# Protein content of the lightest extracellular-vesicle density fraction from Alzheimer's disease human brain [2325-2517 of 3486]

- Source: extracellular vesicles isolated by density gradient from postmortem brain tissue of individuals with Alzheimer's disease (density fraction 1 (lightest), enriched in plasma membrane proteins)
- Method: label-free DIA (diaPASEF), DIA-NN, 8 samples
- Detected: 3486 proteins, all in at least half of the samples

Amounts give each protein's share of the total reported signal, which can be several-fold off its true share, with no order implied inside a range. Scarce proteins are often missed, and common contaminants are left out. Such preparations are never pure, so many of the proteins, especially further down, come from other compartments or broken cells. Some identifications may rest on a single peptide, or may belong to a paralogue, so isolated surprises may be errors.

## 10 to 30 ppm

| Symbol | Protein id | Name | Annotated in |
| --- | --- | --- | --- |
| ABCB6 | Q9NP58 | ATP-binding cassette sub-family B member 6 | cell membrane and mitochondrion |
| ABCG2 | Q9UNQ0 | Broad substrate specificity ATP-binding cassette transporter ABCG2 | cell membrane and apical cell membrane |
| ACAD8 | Q9UKU7 | Isobutyryl-CoA dehydrogenase, mitochondrial | mitochondrion |
| ACOX1 | Q15067 | Peroxisomal acyl-coenzyme A oxidase 1 | peroxisome |
| ACSF3 | Q4G176 | Malonate--CoA ligase ACSF3, mitochondrial | mitochondrion |
| ADRM1 | Q16186 | Proteasomal ubiquitin receptor ADRM1 | cytoplasm and nucleus |
| AGA | P20933 | N(4)-(beta-N-acetylglucosaminyl)-L-asparaginase | lysosome |
| AGPAT3 | Q9NRZ7 | 1-acyl-sn-glycerol-3-phosphate acyltransferase gamma | endoplasmic reticulum and nucleus |
| AMPD3 | Q01432 | AMP deaminase 3 |  |
| ANP32B | Q92688 | Acidic leucine-rich nuclear phosphoprotein 32 family member B | nucleus and cytoplasm |
| AP3B1 | O00203 | AP-3 complex subunit beta-1 | cytoplasmic vesicle and clathrin-coated vesicle membrane |
| APH1B | Q8WW43 | Gamma-secretase subunit APH-1B | membrane |
| APLP2 | Q06481 | Amyloid beta precursor like protein 2 | cell membrane and nucleus |
| ARHGAP26 | Q9UNA1 | Rho GTPase-activating protein 26 | endosome membrane and cytoplasm |
| ARMH3 | Q5T2E6 | Armadillo-like helical domain-containing protein 3 | Golgi and cytoplasm |
| ARPC1B | O15143 | Actin-related protein 2/3 complex subunit 1B | cytoplasm and cytoskeleton |
| ARVCF | O00192 | Splicing regulator ARVCF | cell junction and adherens junction |
| ASIC1 | P78348 | Acid-sensing ion channel 1 | cell membrane and postsynaptic cell membrane |
| ATP5ME | P56385 | ATP synthase F(0) complex subunit e, mitochondrial | mitochondrion |
| ATRNL1 | Q5VV63 | Attractin-like protein 1 | membrane |
| AVL9 | Q8NBF6 | Late secretory pathway protein AVL9 homolog | recycling endosome and membrane |
| B4GAT1 | O43505 | Beta-1,4-glucuronyltransferase 1 | Golgi |
| C1QC | P02747 | Complement C1q subcomponent subunit C | secreted and cell surface |
| C1QL3 | Q5VWW1 | Complement C1q-like protein 3 | secreted |
| C2CD5 | Q86YS7 | C2 domain-containing protein 5 | cytoplasmic vesicle membrane and cytoplasm |
| C9 | P02748 | Complement component C9 | secreted and target cell membrane |
| CAMSAP2 | Q08AD1 | Calmodulin-regulated spectrin-associated protein 2 | cytoplasm and cytoskeleton |
| CBR4 | Q8N4T8 | 3-oxoacyl-[acyl-carrier-protein] reductase | mitochondrion |
| CCDC18 | Q5T9S5 | Coiled-coil domain-containing protein 18 | cytoplasm and cytoskeleton |
| CCDC25 | Q86WR0 | Coiled-coil domain-containing protein 25 | cell membrane and endomembrane system |
| CCDC6 | Q16204 | Coiled-coil domain-containing protein 6 | cytoplasm and cytoskeleton |
| CD109 | Q6YHK3 | CD109 antigen | cell membrane |
| CD99L2 | Q8TCZ2 | CD99 antigen-like protein 2 | cell membrane and cell junction |
| CDH15 | P55291 | Cadherin-15 | cell membrane |
| CLCN6 | P51797 | H(+)/Cl(-) exchange transporter 6 | late endosome membrane |
| CMTM5 | Q96DZ9 | CKLF-like MARVEL transmembrane domain-containing protein 5 | membrane |
| CNIH4 | Q9P003 | Protein cornichon homolog 4 | membrane and endoplasmic reticulum |
| CORO7 | P57737 | Coronin-7 | Golgi and cytoplasmic vesicle |
| CRABP1 | P29762 | Cellular retinoic acid-binding protein 1 | cytoplasm |
| CRK | P46108 | Adapter molecule crk | cytoplasm and cell membrane |
| CRP | P02741 | C-reactive protein | secreted |
| CRYZL1 | O95825 | Quinone oxidoreductase-like protein 1 | early endosome |
| CTH | P32929 | Cystathionine gamma-lyase | cytoplasm |
| CYBA | P13498 | Cytochrome b-245 light chain | cell membrane |
| CYGB | Q8WWM9 | Cytoglobin | cytoplasm and nucleus |
| CYP4F11 | Q9HBI6 | Cytochrome P450 4F11 | endoplasmic reticulum and microsome membrane |
| DCTN4 | Q9UJW0 | Dynactin subunit 4 | cytoplasm and cytoskeleton |
| DCTN6 | O00399 | Dynactin subunit 6 | cytoplasm and cytoskeleton |
| DDHD2 | O94830 | Triacylglycerol hydrolase DDHD2 | cytoplasm and cytosol |
| DDX17 | Q92841 | Probable ATP-dependent RNA helicase DDX17 | nucleus and nucleolus |
| DDX39B | Q13838 | Spliceosome RNA helicase DDX39B | nucleus and cytoplasm |
| DEFA1/DEFA3 | P59665 | Neutrophil defensin 1 | secreted |
| DGUOK | Q16854 | Deoxyguanosine kinase, mitochondrial | mitochondrion |
| DNAJA2 | O60884 | DnaJ homolog subfamily A member 2 | membrane |
| DNAJC11 | Q9NVH1 | DnaJ homolog subfamily C member 11 | mitochondrion |
| DUT | P33316 | Deoxyuridine 5'-triphosphate nucleotidohydrolase, mitochondrial | nucleus and mitochondrion |
| EEF1D | P29692 | Elongation factor 1-delta | nucleus |
| EIF2B1 | Q14232 | Translation initiation factor eIF2B subunit alpha | cytoplasm and cytosol |
| EIF5B | O60841 | Eukaryotic translation initiation factor 5B | cytoplasm |
| EPS15L1 | Q9UBC2 | Epidermal growth factor receptor substrate 15-like 1 | cell membrane and nucleus |
| EXOC1 | Q9NV70 | Exocyst complex component 1 | midbody and midbody ring |
| EXOC2 | Q96KP1 | Exocyst complex component 2 | midbody and midbody ring |
| F13A1 | P00488 | Coagulation factor XIII A chain | cytoplasm and secreted |
| FAM3C | Q92520 | Protein FAM3C | secreted and cytoplasmic vesicle |
| FCGRT | P55899 | IgG receptor FcRn large subunit p51 | cell membrane and endosome membrane |
| FCSK | Q8N0W3 | L-fucose kinase |  |
| FNTA | P49354 | Protein farnesyltransferase/geranylgeranyltransferase type-1 subunit alpha |  |
| FUCA1 | P04066 | Tissue alpha-L-fucosidase | lysosome |
| GBP1 | P32455 | Guanylate-binding protein 1 | cytoplasmic vesicle membrane and Golgi |
| GCA | P28676 | Grancalcin | cytoplasm and cytoplasmic granule membrane |
| GDPD1 | Q8N9F7 | Lysophospholipase D GDPD1 | cytoplasm and membrane |
| GLS | O94925 | Glutaminase kidney isoform, mitochondrial | mitochondrion and cytoplasm |
| GSDME | O60443 | Gasdermin-E | cell membrane and cytoplasm |
| GSK3A | P49840 | Glycogen synthase kinase-3 alpha |  |
| GUK1 | Q16774 | Guanylate kinase | photoreceptor inner segment and cytoplasm |
| HDDC2 | Q7Z4H3 | 5'-deoxynucleotidase HDDC2 |  |
| HHATL | Q9HCP6 | Protein-cysteine N-palmitoyltransferase HHAT-like protein | endoplasmic reticulum |
| HID1 | Q8IV36 | Protein HID1 | cytoplasm and Golgi |
| HNRNPA3 | P51991 | Heterogeneous nuclear ribonucleoprotein A3 | nucleus |
| HSD11B1 | P28845 | 11-beta-hydroxysteroid dehydrogenase 1 | endoplasmic reticulum |
| IGLV3-9/IGLV3-21 | A0A075B6K5 | Immunoglobulin lambda variable 3-9 | secreted and cell membrane |
| IMMT | Q16891 | MICOS complex subunit MIC60 | mitochondrion |
| IMPDH2 | P12268 | Inosine-5'-monophosphate dehydrogenase 2 | cytoplasm and nucleus |
| KCNA6 | P17658 | Potassium voltage-gated channel subfamily A member 6 | cell membrane |
| KCNC1 | P48547 | Voltage-gated potassium channel KCNC1 | cell membrane and cell projection |
| KIF1A | Q12756 | Kinesin-like protein KIF1A | cytoplasm and cytoskeleton |
| KXD1 | Q9BQD3 | KxDL motif-containing protein 1 | lysosome |
| KYAT1 | Q16773 | Kynurenine--oxoglutarate transaminase 1 | cytoplasm and cytosol |
| LAMA5 | O15230 | Laminin subunit alpha-5 | secreted and extracellular space |
| LAMTOR1 | Q6IAA8 | Ragulator complex protein LAMTOR1 | lysosome and late endosome membrane |
| LGI3 | Q8N145 | Leucine-rich repeat LGI family member 3 | secreted and cytoplasmic vesicle |
| LHFPL3 | Q86UP9 | LHFPL tetraspan subfamily member 3 protein | membrane |
| LIPA | P38571 | Lysosomal acid lipase/cholesteryl ester hydrolase | lysosome |
| LRRC47 | Q8N1G4 | Leucine-rich repeat-containing protein 47 |  |
| LRSAM1 | Q6UWE0 | E3 ubiquitin-protein ligase LRSAM1 | cytoplasm |
| MFSD10 | Q14728 | Major facilitator superfamily domain-containing protein 10 | nucleus and cell membrane |
| MMUT | P22033 | Methylmalonyl-CoA mutase, mitochondrial | mitochondrion and cytoplasm |
| MOXD1 | Q6UVY6 | DBH-like monooxygenase protein 1 | endoplasmic reticulum |
| MRGPRF | Q96AM1 | Mas-related G-protein coupled receptor member F | cell membrane |
| MTCH1 | Q9NZJ7 | Mitochondrial carrier homolog 1 | mitochondrion |
| MTM1 | Q13496 | Myotubularin | cytoplasm and cell membrane |
| MYO1C | O00159 | Unconventional myosin-Ic | cytoplasm and nucleus |
| MYO5C/MYO5B/MYO5A | Q9NQX4 | Unconventional myosin-Vc |  |
| MYO6 | Q9UM54 | Unconventional myosin-VI | Golgi and nucleus |
| NCLN | Q969V3 | BOS complex subunit NCLN | endoplasmic reticulum |
| NDUFS6 | O75380 | NADH dehydrogenase [ubiquinone] iron-sulfur protein 6, mitochondrial | mitochondrion |
| NDUFS7 | O75251 | NADH dehydrogenase [ubiquinone] iron-sulfur protein 7, mitochondrial | mitochondrion |
| NECTIN2 | Q92692 | Nectin-2 | cell membrane |
| NEFL | P07196 | Neurofilament light polypeptide | cell projection and axon |
| NISCH | Q9Y2I1 | Nischarin | cell membrane and cytoplasm |
| NSDHL | Q15738 | Sterol-4-alpha-carboxylate 3-dehydrogenase, decarboxylating | endoplasmic reticulum and lipid droplet |
| OGDHL | Q9ULD0 | 2-oxoglutarate dehydrogenase-like, mitochondrial | mitochondrion |
| OPLAH | O14841 | 5-oxoprolinase | cytoplasm and cytosol |
| PALM2AKAP2 | Q9Y2D5 | PALM2-AKAP2 fusion protein | apical cell membrane |
| PANK4 | Q9NVE7 | 4'-phosphopantetheine phosphatase | cytoplasm |
| PC | P11498 | Pyruvate carboxylase, mitochondrial | mitochondrion |
| PCDH7 | O60245 | Protocadherin-7 | cell membrane |
| PFDN4 | Q9NQP4 | Prefoldin subunit 4 | nucleus and cytoplasm |
| PGAP1 | Q75T13 | GPI inositol-deacylase | endoplasmic reticulum |
| PIN1 | Q13526 | Peptidyl-prolyl cis-trans isomerase NIMA-interacting 1 | nucleus and cytoplasm |
| PITRM1 | Q5JRX3 | Presequence protease, mitochondrial | mitochondrion |
| PPP1R11 | O60927 | E3 ubiquitin-protein ligase PPP1R11 |  |
| PPP1R2 | P41236 | Protein phosphatase inhibitor 2 |  |
| PPP2R5C | Q13362 | Serine/threonine-protein phosphatase 2A 56 kDa regulatory subunit gamma isoform | nucleus and chromosome |
| PRKAG2 | Q9UGJ0 | 5'-AMP-activated protein kinase subunit gamma-2 |  |
| PRRT3 | Q5FWE3 | Proline-rich transmembrane protein 3 | membrane |
| PRUNE2 | Q8WUY3 | Protein prune homolog 2 | cytoplasm |
| PSD3 | Q9NYI0 | PH and SEC7 domain-containing protein 3 | cell membrane and cell projection |
| PSMC6 | P62333 | 26S proteasome regulatory subunit 10B | cytoplasm and nucleus |
| PTGFRN | Q9P2B2 | Prostaglandin F2 receptor negative regulator | endoplasmic reticulum and Golgi |
| PTGS1 | P23219 | Prostaglandin G/H synthase 1 | microsome membrane and endoplasmic reticulum |
| PTK2 | Q05397 | Focal adhesion kinase 1 | cell junction and focal adhesion |
| RAB39B | Q96DA2 | Ras-related protein Rab-39B | cell membrane and cytoplasmic vesicle membrane |
| RAB3B | P20337 | Ras-related protein Rab-3B | cell membrane and Golgi |
| RAB3GAP1 | Q15042 | Rab3 GTPase-activating protein catalytic subunit | cytoplasm and endoplasmic reticulum |
| RAB9A | P51151 | Ras-related protein Rab-9A | cell membrane and endoplasmic reticulum |
| RANBP3 | Q9H6Z4 | Ran-binding protein 3 | cytoplasm and nucleus |
| RAP1GAP | P47736 | Rap1 GTPase-activating protein 1 | Golgi |
| RARS1 | P54136 | Arginine--tRNA ligase, cytoplasmic | cytoplasm and cytosol |
| RPL10 | P27635 | Large ribosomal subunit protein uL16 | cytoplasm |
| RPS20 | P60866 | Small ribosomal subunit protein uS10 | cytoplasm |
| RPS8 | P62241 | Small ribosomal subunit protein eS8 | cytoplasm and membrane |
| RRAGA | Q7L523 | Ras-related GTP-binding protein A | cytoplasm and nucleus |
| RUVBL1 | Q9Y265 | RuvB-like 1 | nucleus and nucleoplasm |
| RUVBL2 | Q9Y230 | RuvB-like 2 | nucleus and nucleoplasm |
| SCAMP3 | O14828 | Secretory carrier-associated membrane protein 3 | membrane |
| SCG3 | Q8WXD2 | Secretogranin-3 | cytoplasmic vesicle and secretory vesicle |
| SEC24C | P53992 | Protein transport protein Sec24C | cytoplasmic vesicle and copii-coated vesicle membrane |
| SERPINE2 | P07093 | Glia-derived nexin | secreted and extracellular space |
| SETD7 | Q8WTS6 | Histone-lysine N-methyltransferase SETD7 | nucleus and chromosome |
| SGTB | Q96EQ0 | Small glutamine-rich tetratricopeptide repeat-containing protein beta |  |
| SLC25A24 | Q6NUK1 | Mitochondrial adenyl nucleotide antiporter SLC25A24 | mitochondrion |
| SLC38A2 | Q96QD8 | Sodium-coupled neutral amino acid symporter 2 | cell membrane |
| SLC41A3 | Q96GZ6 | Solute carrier family 41 member 3 | mitochondrion |
| SLC7A1 | P30825 | High affinity cationic amino acid transporter 1 | cell membrane |
| SLC9A7 | Q96T83 | Sodium/hydrogen exchanger 7 | Golgi and recycling endosome membrane |
| SLC9B2 | Q86UD5 | Sodium/hydrogen exchanger 9B2 | cell membrane and mitochondrion |
| SND1 | Q7KZF4 | Staphylococcal nuclease domain-containing protein 1 | cytoplasm and nucleus |
| SNTA1 | Q13424 | Alpha-1-syntrophin | cell membrane and sarcolemma |
| SORBS1 | Q9BX66 | Sorbin and SH3 domain-containing protein 1 | cell junction and adherens junction |
| SPAG17 | Q6Q759 | Sperm-associated antigen 17 | cytoplasm and cytoskeleton |
| SPNS1 | Q9H2V7 | Protein spinster homolog 1 | lysosome and mitochondrion |
| STAMBP | O95630 | STAM-binding protein | nucleus and membrane |
| STARD7 | Q9NQZ5 | StAR-related lipid transfer protein 7, mitochondrial | mitochondrion |
| STON2 | Q8WXE9 | Stonin-2 | cytoplasm and membrane |
| STT3B | Q8TCJ2 | Dolichyl-diphosphooligosaccharide--protein glycosyltransferase subunit STT3B | endoplasmic reticulum |
| TANC2 | Q9HCD6 | Protein TANC2 | cell projection and dendritic spine |
| TANGO2 | Q6ICL3 | Transport and Golgi organization protein 2 homolog | cytoplasm and mitochondrion |
| TATDN3 | Q17R31 | Deoxyribonuclease TATDN3 | nucleus |
| TENM2 | Q9NT68 | Teneurin-2 | cell membrane and presynaptic cell membrane |
| THAP4 | Q8WY91 | Peroxynitrite isomerase THAP4 | cytoplasm and nucleus |
| THSD7A | Q9UPZ6 | Thrombospondin type-1 domain-containing protein 7A | cell membrane and cell projection |
| TMEM121B | Q9BXQ6 | Transmembrane protein 121B |  |
| TMEM132A | Q24JP5 | Transmembrane protein 132A | Golgi and endoplasmic reticulum |
| TMEM205 | Q6UW68 | Transmembrane protein 205 | membrane |
| TNIK | Q9UKE5 | TRAF2 and NCK-interacting protein kinase | nucleus and cytoplasm |
| TOM1 | O60784 | Target of Myb1 membrane trafficking protein | cytoplasm and endosome membrane |
| TOMM70 | O94826 | Mitochondrial import receptor subunit TOM70 | mitochondrion |
| TOR1A | O14656 | Torsin-1A | endoplasmic reticulum and nucleus |
| TSG101 | Q99816 | Tumor susceptibility gene 101 protein | cytoplasm and early endosome membrane |
| TSPAN33 | Q86UF1 | Tetraspanin-33 | cell membrane and cell junction |
| TXNDC12 | O95881 | Thioredoxin domain-containing protein 12 | endoplasmic reticulum |
| ULK3 | Q6PHR2 | Serine/threonine-protein kinase ULK3 | cytoplasm |
| UNC13A | Q9UPW8 | Protein unc-13 homolog A | cytoplasm and cell membrane |
| VAMP5 | O95183 | Vesicle-associated membrane protein 5 | cell membrane and endomembrane system |
| VASN | Q6EMK4 | Vasorin | membrane and secreted |
| VPS28 | Q9UK41 | Vacuolar protein sorting-associated protein 28 homolog | cell membrane and late endosome membrane |
| VPS51 | Q9UID3 | Vacuolar protein sorting-associated protein 51 homolog | Golgi and recycling endosome |
| WDFY1 | Q8IWB7 | WD repeat and FYVE domain-containing protein 1 | early endosome |
| WDR20 | Q8TBZ3 | WD repeat-containing protein 20 | cytoplasm and nucleus |
| WDR45B | Q5MNZ6 | WD repeat domain phosphoinositide-interacting protein 3 | preautophagosomal structure and lysosome |
| WNK1/WNK2 | Q9H4A3 | Serine/threonine-protein kinase WNK1 | cytoplasm and nucleus |
| ZFYVE26 | Q68DK2 | Zinc finger FYVE domain-containing protein 26 | cytoplasm and cytoskeleton |